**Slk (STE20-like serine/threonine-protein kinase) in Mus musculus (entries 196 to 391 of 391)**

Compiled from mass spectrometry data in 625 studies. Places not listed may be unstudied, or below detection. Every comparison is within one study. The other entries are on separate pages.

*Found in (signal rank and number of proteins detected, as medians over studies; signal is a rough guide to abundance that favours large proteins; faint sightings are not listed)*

  corpus callosum	rank 2000 of 5100 (2 studies, 1600 to 2500)
  cortical neurons (Mus musculus with West Nile virus)	rank 2000 of 4800 (1 study)
  ventral tegmental area	rank 1600 of 3200 (1 study)
  small intestine epithelium	rank 2000 of 4900 (1 study)
  colon	rank 1900 of 4400 (8 studies, middle half 1700 to 2200)
  microglia	rank 2200 of 5600 (8 studies, middle half 1900 to 2900)
  liver	rank 2100 of 5300 (62 studies, middle half 1500 to 2700)
  dentate gyrus	rank 1800 of 3800 (2 studies, 790 to 2800)
  epididymal white adipose tissue	rank 2200 of 5500 (4 studies, 1300 to 2900)
  muscle-tendon junction	rank 1700 of 3400 (1 study)
  subcutaneous adipose tissue	rank 2300 of 6200 (2 studies, 2300 to 2400)
  cortical thymic epithelial cells	rank 1600 of 2900 (1 study)
  saliva	rank 1600 of 2700 (1 study)
  hypothalamus	rank 2300 of 6200 (6 studies, 1100 to 3900)
  pre-B cells	rank 1700 of 3100 (1 study)
  neural retina	rank 2400 of 6200 (2 studies, 1400 to 3300)
  NCU10K cells	rank 1800 of 3600 (1 study)
  neocortex	rank 2200 of 5100 (1 study)
  gonadal adipose tissue	rank 2500 of 6400 (1 study)
  sublingual gland	rank 1900 of 3900 (1 study)
  forebrain excitatory neurons	rank 2100 of 4700 (1 study)
  back skin	rank 1900 of 3600 (1 study)
  round spermatids	rank 2400 of 6100 (2 studies, 2000 to 2900)
  CD4+ T cells	rank 2600 of 7100 (7 studies, 880 to 2700)
  spleen B cells	rank 2400 of 5900 (2 studies, 2200 to 2600)
  neural stem cells	rank 2500 of 6500 (2 studies, 2300 to 2800)
  subcutaneous white adipose tissue	rank 2500 of 6100 (3 studies, 2300 to 3600)
  cecal submucosal edema	rank 1400 of 2100 (1 study)
  Paneth cells (Mus musculus with Salmonella enterica)	rank 2200 of 4600 (1 study)
  primary myoblasts	rank 2300 of 5000 (2 studies, 1700 to 2800)
  submandibular gland	rank 2000 of 3900 (1 study)
  late 2-cell embryo	rank 2400 of 5200 (2 studies, 2200 to 2500)
  ovary	rank 2700 of 6900 (2 studies, 2100 to 3300)
  spleen T cells	rank 1900 of 3300 (1 study)
  bone marrow-derived dendritic cells (Mus musculus with Murine coronavirus)	rank 1700 of 2600 (1 study)
  hippocampal CA pyramidal cell layer	rank 2000 of 3800 (1 study)
  lens fiber cells	rank 1600 of 2300 (1 study)
  primary neurons	rank 3100 of 9200 (1 study)
  Paneth cells	rank 2200 of 4600 (1 study)
  cortical neurons	rank 2600 of 5800 (6 studies, 230 to 3800)
  activated B cells	rank 3000 of 7800 (2 studies, 2500 to 3500)
  intestinal epithelial cells	rank 2900 of 7300 (1 study)
  embryo	rank 2500 of 5400 (2 studies, 1700 to 3300)
  aorta	rank 2300 of 4400 (3 studies, 2000 to 2400)
  late 1-cell embryo	rank 2500 of 5200 (2 studies, 2500 to 2600)
  reprogrammed hepatocytes	rank 2200 of 3800 (1 study)
  adipose tissue	rank 2900 of 6500 (1 study)
  dentate gyrus granule cell layer	rank 2200 of 3700 (1 study)
  bone marrow pro/pre-B cells	rank 2300 of 4200 (1 study)
  heart infarct border zone	rank 2000 of 2900 (1 study)
  gastruloids	rank 2600 of 5000 (1 study)
  MEF cells	rank 2600 of 5100 (1 study)
  MII oocytes	rank 2700 of 5200 (2 studies, 2600 to 2700)
  splenic red pulp macrophages	rank 3000 of 6400 (1 study)
  GT1-7 cells	rank 2200 of 3700 (1 study)
  inhibitory forebrain neurons	rank 2300 of 3800 (1 study)
  skeletal muscle	rank 2300 of 3800 (7 studies, 1300 to 3100)
  embryonic stem cells	rank 2700 of 5300 (20 studies, middle half 2000 to 3100)
  retina	rank 2500 of 4600 (8 studies, middle half 1600 to 2700)
  lens	rank 2100 of 3200 (1 study)
  liver-recruited macrophages	rank 2600 of 4600 (1 study)
  calvarial osteoblasts	rank 2700 of 4800 (1 study)
  spinal cord stem cell cultures	rank 2700 of 4900 (1 study)
  MIN6 cells	rank 3600 of 8300 (1 study)
  embryonic cerebral cortex	rank 3100 of 6200 (2 studies, 2600 to 3600)
  brown adipose tissue	rank 2700 of 4700 (7 studies, 470 to 4100)
  pancreatic epithelial cells	rank 2900 of 5400 (1 study)
  T-cell blasts	rank 2600 of 4100 (1 study)
  forepaw	rank 2400 of 3500 (1 study)
  circle of Willis	rank 2600 of 4000 (1 study)
  Neuro-2a cells	rank 3600 of 7200 (2 studies, 3500 to 3600)
  cortical cultures	rank 2800 of 4200 (1 study)
  blastocyst	rank 2900 of 4400 (3 studies, 1300 to 3100)
  cortical cultures (Mus musculus with Human alphaherpesvirus 1)	rank 2800 of 4100 (1 study)
  kidney tubules	rank 3600 of 6100 (2 studies, 3100 to 4200)
  marginal zone B cells	rank 3400 of 4900 (1 study)
  splenic marginal zone B cells	rank 3400 of 4900 (1 study)
  mammary xenograft tumor (Homo sapiens with Mus musculus)	rank 4800 of 8100 (1 study)
  hippocampal graft (Homo sapiens with Mus musculus)	rank 5200 of 7600 (1 study)

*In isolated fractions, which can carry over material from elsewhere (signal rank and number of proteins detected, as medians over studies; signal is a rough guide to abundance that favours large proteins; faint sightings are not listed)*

  MH-S cells, extracellular vesicles	rank 100 of 4300 (1 study)
  dermal microvascular endothelial cells, extracellular vesicles	rank 220 of 3300 (1 study)
  gonadal white adipocytes, culture medium	rank 380 of 6900 (1 study)
  hippocampus, cytosol	rank 410 of 7800 (1 study)
  brain, myelin	rank 200 of 1000 (1 study)
  cerebral cortex, cytosol	rank 590 of 8200 (1 study)
  4T1 cells, extracellular vesicles	rank 240 of 1100 (1 study)
  bone marrow neutrophils, neutrophil extracellular traps	rank 580 of 4600 (1 study)
  cerebral cortex, synaptoneurosomes	rank 800 of 8600 (1 study)
  TKE2 cells, extracellular vesicles	rank 300 of 1200 (1 study)
  stem cells, chromatin	rank 610 of 4300 (1 study)
  MC3T3-E1 cells, matrix vesicles	rank 390 of 1600 (1 study)
  heart left ventricle, soluble fraction	rank 610 of 3800 (1 study)
  hippocampus, synaptosomes	rank 840 of 6400 (2 studies, 620 to 1100)
  cerebral cortex, synaptosomes	rank 880 of 6400 (2 studies, 750 to 1000)
  bone marrow neutrophils, neutrophil extracellular traps (Mus musculus with SFTS virus)	rank 750 of 4200 (1 study)
  small intestinal epithelial cells, cytosol	rank 820 of 4900 (1 study)
  hepatic stellate cells, cytosol	rank 660 of 3100 (1 study)
  primary myoblasts, cytoplasm	rank 770 of 3800 (1 study)
  bone marrow, cytoplasm	rank 1100 of 7300 (1 study)
  pluripotent stem cells, chromatin	rank 970 of 5600 (1 study)
  gastrocnemius muscle, soluble fraction	rank 910 of 4300 (1 study)
  hippocampus, P2 membrane fraction	rank 750 of 2900 (1 study)
  iKras PDAC cells, OOPS organic phase	rank 720 of 2600 (1 study)
  liver, post-nuclear supernatant	rank 900 of 3800 (1 study)
  brain and spinal cord, myelin	rank 1100 of 4400 (1 study)
  mesothelial cells, cytosol	rank 1100 of 4200 (1 study)
  brain, membranes	rank 1100 of 4600 (1 study)
  C2C12 cells, cytoplasm	rank 1400 of 6900 (1 study)
  lung, nuclear extract	rank 1500 of 7400 (1 study)
  bone marrow, membranes	rank 2000 of 8500 (1 study)
  striatum, synaptosomes	rank 2200 of 7800 (1 study)

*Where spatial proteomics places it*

  cytoplasm	liver

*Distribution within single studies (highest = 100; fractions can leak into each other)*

  glomerular endothelial cells 100, podocytes 46, mesangial cells 23
  thymus 100, lung 77, spleen 30
  BV-2 cells 100, cultured microglia 39, microglia 12
  brain 100, kidney 71, liver 57
  lung 100, stomach 68, bone marrow 67, spleen 53, down to skeletal muscle 35
  dorsal spinal cord 100, sciatic nerve 64, dorsal root ganglion 30, paw skin 24
  fractions of neural stem cells: cytosol 100, whole 68, nucleus 23
  fractions of 4T1 cells: large extracellular vesicles 100, 2800 g pellet 66, small extracellular vesicles 61, motile vesicles 60, down to blebbisomes 49

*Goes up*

  single pre-implantation mouse embryos | mTOR inhibitor (5 days) vs normal E4.5 | 1.8-fold (n=4)
  myelin purified from brains of mice | Fa2h knockout vs wild type, at 13 months of age | 1.7-fold (n=3)
  brain of C57BL/6J mice | 4 weeks vs 1 week of age | 2.3-fold (n=9)
  mouse EPP2 pancreatic cancer cells with doxycycline-induced Cas9 | Elp3 knockout vs control, both with 50 nM rapamycin | 1.6-fold (n=5)

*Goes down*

  CD19+ B cells sorted from lymph nodes of adult C57BL/6 mice | LPS and IL-4 (24 h) vs naive | 2.1-fold (n=3)
  B cells purified from lymph nodes of adult C57BL/6 mice | anti-CD40 + IL-4 (40 h) vs naive | 1.6-fold (n=3)
  B cells purified from lymph nodes of adult C57BL/6 mice | anti-IgM + anti-CD40 + IL-4 (40 h) vs naive | 1.5-fold (n=3)
  C2C12 mouse myoblast cells | Zbed6 knockout vs wild type | 1.5-fold
  cerebellum of adult mice | insulin glargine vs vehicle, in Atm knockout | 1.6-fold (n=3)
  EpCAM+ colonic epithelial cells sorted from distal colon of C57BL/6 mice | wild-type C. rodentium-attached cells (6 dpi) vs uninfected | 2.5-fold (n=3)
  EpCAM+ colonic epithelial cells sorted from distal colon of C57BL/6 mice | CRM12 C. rodentium-attached cells (6 dpi) vs uninfected | 2.3-fold (n=3)
  cultured mouse cells with mutant ZNG1 vs cultured mouse cells with wild-type ZNG1 | ZNG1 mutant vs wild type, both with Beng50 | 2.5-fold (n=4)
  mouse embryonic fibroblasts and early iPSC colonies during reprogramming with Yamanaka factors | CYLD-deficient vs wild-type, day 3 of reprogramming | 1.9-fold (n=3)
  mouse embryonic fibroblasts and early iPSC colonies during reprogramming with Yamanaka factors | CYLD-deficient vs wild-type, day 4 of reprogramming | 2.1-fold (n=3)
  mouse embryonic stem cells (E14TG2a) differentiated towards epiblast-like cells | 48 h of epiblast-like cell induction vs untreated | 1.7-fold (n=4)
  epiblast-like cells differentiated for 48 h from mouse J1 embryonic stem cells vs naive mouse J1 embryonic stem cells cultured in 2i/LIF | epiblast-like cells (48 h differentiation) vs naive embryonic stem cells, both wild type | 1.6-fold (n=3)
  sorted Lin-Sca1+c-Kit+ hematopoietic stem and progenitor cells from E16.5 fetal liver of mice | Becn1 knockout vs wild type, E16.5 | 6-fold (n=3)
  mouse embryonic stem cell-derived gastruloids | 48 h vs 0 h | 1.8-fold (n=3)
  mouse embryonic stem cell-derived gastruloids | 72 h vs 0 h | 1.7-fold (n=3)
  mouse embryonic stem cell-derived gastruloids | 96 h vs 0 h | 1.5-fold (n=3)
  ultrapure mitochondria isolated from hearts of 17-week-old mice | Ssbp1 knockout vs control | 1.4-fold (n=5)
  mini-gut organoids grown from mouse Lgr5+ intestinal stem cells in Matrigel | differentiated enterocyte-like state (Wnt inhibition with IWP-2) vs crypt-like state (Wnt stimulation with CHIR99021) | 1.5-fold (n=3)
  mini-gut organoids grown in Matrigel from mouse Lgr5+ intestinal stem cells | differentiated (Wnt inhibition, IWP-2) vs crypt-like (Wnt stimulation, CHIR99021) | 1.5-fold (n=3)
  liver of C57BL/6J mice | 4 weeks vs 1 week of age | 1.5-fold (n=10)
  matrix vesicles isolated from extracellular matrix of MC3T3-E1 mouse osteoblast cultures | day 21 vs day 7 of osteogenic differentiation | 1.8-fold (n=3)
  phagosomes isolated from RAW264.7 mouse macrophages | IFN-γ activation vs resting | 2.4-fold (n=3)

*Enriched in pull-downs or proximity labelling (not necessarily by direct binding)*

  nucleic acid affinity pull-downs from lysates of mouse RAW 264.7 macrophages | poly(A:U) vs poly(U) | quantified only in poly(A:U) (n=4)

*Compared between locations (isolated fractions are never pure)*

  extracellular vesicles from mouse 4T1 breast cancer cells | MoVes vs large EVs | 1.9-fold lower (n=3)
  Mus musculus | cTECs vs mTECs | 1.3-fold higher (n=3)
  Mus musculus | dorsal spinal cord vs dorsal root ganglia | 3.4-fold higher (n=6)
  FACS-sorted cells from mouse embryonic stem cell-derived gastruloids | BFP-positive vs reporter-negative cells | 1.5-fold lower (n=3)
  Mus musculus | kidney vs brain | 1.4-fold lower (n=2)
  Mus musculus nuclear extract | kidney vs liver, ZT7 | 1.6-fold higher (n=3)
  heart tissue of mice | left atrium vs left ventricle | 1.6-fold lower (n=3)
  Mus musculus | liver vs brain | 1.4-fold lower (n=2)
  Mus musculus | liver vs brain | 1.8-fold lower (n=2)
  Mus musculus | lung vs kidney | quantified only in lung (n=3)
  Mus musculus nuclear extract | lung vs liver, ZT7 | 3.3-fold higher (n=3)
  Mus musculus nuclear extract | lung vs liver, ZT10 | 2.5-fold higher (n=3)
  Mus musculus | mesangial cells vs endothelial cells | 4.3-fold lower (n=5)
  mouse neural stem cells | nucleus vs whole cell input | 2.9-fold lower (n=4)
  mouse neural stem cells | nucleus vs cytosol | 4.4-fold lower (n=4)
  Mus musculus | pDC vs cDC2 | 1.5-fold higher (n=4)
  Mus musculus | podocytes vs endothelial cells | 2.1-fold lower (n=5)
  heart tissue of mice | right atrium vs right ventricle | 1.5-fold lower (n=3)
  Mus musculus T-cell blasts | TIS vs parental cell lysate | 5-fold higher (n=3)
  Mus musculus T-cell blasts | exosomes vs parental cell lysate | 3.2-fold higher (n=3)
  Mus musculus T-cell blasts | TIS vs parental cell lysate | 3.7-fold higher (n=3)
  Mus musculus | thymus vs spleen | 3-fold higher (n=3)

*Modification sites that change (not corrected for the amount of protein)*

  S340 phosphorylation (O54988): muscle bundles of mice | compound 258 (30 min) vs vehicle (30 min) | 5.6-fold higher (n=5)
  S341 phosphorylation (O54988): mouse Ba/F3 pro-B cells expressing JAK2 | JAK2 V617F vs wild-type JAK2, both untreated | 4.1-fold lower (n=4)
  S341 phosphorylation (O54988): mouse Ba/F3 pro-B cells expressing JAK2 | EPO vs untreated, wild-type JAK2 | 1.9-fold lower (n=4)
  S347 phosphorylation (O54988): mouse Ba/F3 pro-B cells expressing JAK2 V617F | Ybx1 shRNA knockdown vs non-targeting shRNA | 1.5-fold higher (n=4)
  S348 phosphorylation (O54988): mouse Ba/F3 pro-B cells expressing JAK2 V617F | MEK inhibitor vs DMSO | 74-fold higher (n=4)
  S348 phosphorylation (O54988): ULK1/ULK2 double knockout mouse embryonic fibroblasts | HBSS starvation (1 h) vs fed DMEM, in ULK1-re-expressing cells | 2.2-fold higher (n=5)
  S354 phosphorylation (O54988): mouse Ba/F3 pro-B cells expressing JAK2 V617F | Ybx1 shRNA knockdown vs non-targeting shRNA | 1.5-fold higher (n=4)
  S484 phosphorylation (O54988): ULK1/ULK2 double knockout mouse embryonic fibroblasts | HBSS starvation (1 h) vs fed DMEM, in ULK1-re-expressing cells | 1.7-fold higher (n=5)
  S543 phosphorylation (O54988): quiescent primary lung fibroblasts from mice, grown to confluence in culture | 32 °C vs 37 °C, both in 350 mOsm/l medium | 1.7-fold lower (n=2)
  S566 phosphorylation (O54988): hippocampus of adult male C57BL/6N mice | pilocarpine-induced status epilepticus vs mock treatment, both 4 h after, diazepam given to both | 1.6-fold higher (n=4)
  S566 phosphorylation (O54988): hippocampus of adult male C57BL/6N mice | pilocarpine-induced status epilepticus vs mock treatment, both 24 h after, diazepam given to both | 1.4-fold higher (n=4)
  S643 phosphorylation (O54988): mouse Ba/F3 pro-B cells expressing JAK2 | EPO vs untreated, wild-type JAK2 | 1.6-fold lower (n=4)
  S643 phosphorylation (O54988): mouse Ba/F3 pro-B cells expressing JAK2 | ruxolitinib and EPO vs EPO alone, wild-type JAK2 | 1.9-fold higher (n=4)
  S647 phosphorylation (O54988): mouse Ba/F3 pro-B cells expressing JAK2 | ruxolitinib and EPO vs EPO alone, wild-type JAK2 | 1.8-fold higher (n=4)
  S666 phosphorylation (O54988): cultured primary cortical neurons from mouse embryos, transduced with lentivirus | Slk shRNA knockdown vs control lentivirus | 1.9-fold lower (n=5)
  S777 phosphorylation (O54988): mouse 3T3-L1 adipocytes differentiated in culture | dexamethasone vs untreated, both insulin-stimulated | 4.8-fold higher (n=4)
  S777 phosphorylation (O54988): mouse 3T3-L1 adipocytes differentiated in culture | TNF vs untreated, both insulin-stimulated | 4.8-fold higher (n=4)
  S777 phosphorylation (O54988): mouse 3T3-L1 adipocytes differentiated in culture | dexamethasone vs untreated, both unstimulated | 2.3-fold higher (n=4)
  S777 phosphorylation (O54988): mouse 3T3-L1 adipocytes differentiated in culture | TNF vs untreated, both unstimulated | 3.5-fold higher (n=4)
  S777 phosphorylation (O54988): mouse Ba/F3 pro-B cells expressing JAK2 | ruxolitinib and EPO vs EPO alone, wild-type JAK2 | 1.7-fold lower (n=4)
  S777 phosphorylation (O54988): mouse NMuMG mammary epithelial cells stably expressing the indicated construct | full-length Fgfr2 overexpression vs GFP | 1.9-fold lower (n=4)
  S777 phosphorylation (O54988): mouse NMuMG mammary epithelial cells stably expressing the indicated construct | Fgfr2 lacking exon 18 overexpression vs GFP | 3.7-fold lower (n=4)
  S777 phosphorylation (O54988): mouse NMuMG mammary epithelial cells stably expressing the indicated construct | Fgfr2 lacking exon 18 vs full-length Fgfr2 | 2-fold lower (n=4)
  T183 phosphorylation (O54988): hippocampus of adult male C57BL/6N mice | pilocarpine-induced status epilepticus vs mock treatment, both 4 h after, diazepam given to both | 1.6-fold lower (n=4)
  T554 phosphorylation (O54988): cultured primary cortical neurons from mouse embryos, transduced with lentivirus | Slk shRNA knockdown vs control lentivirus | 2.4-fold lower (n=5)
  T673 phosphorylation (O54988): mouse 3T3-L1 adipocytes differentiated in culture | insulin (100 nM, 10 min) vs no insulin, in dexamethasone-treated cells | quantified only in dex insulin (n=4)
  Y1223 phosphotyrosine (O54988): mouse NMuMG mammary epithelial cells stably expressing the indicated construct | Fgfr2 lacking exon 18 vs full-length Fgfr2 | 2.3-fold higher (n=3)